== Chlamydomonas reinhardtii cysteine desulfurase (CHLRE_02g146250v5) ==

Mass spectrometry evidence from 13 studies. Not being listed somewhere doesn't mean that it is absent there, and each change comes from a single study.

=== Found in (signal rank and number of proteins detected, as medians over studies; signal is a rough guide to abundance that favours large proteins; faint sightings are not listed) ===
• cultured cells — rank 1400 of 2600 (12 studies, middle half 1000 to 1700)

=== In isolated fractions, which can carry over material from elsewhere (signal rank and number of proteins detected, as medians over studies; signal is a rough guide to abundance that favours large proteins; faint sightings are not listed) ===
• cultured cells, mitochondria — rank 130 of 600 (1 study)

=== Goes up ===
• very low CO2 (24 h) vs high CO2, in wild type, in Chlamydomonas reinhardtii CC-4349 cells grown photoautotrophically: 1.7x (n=6)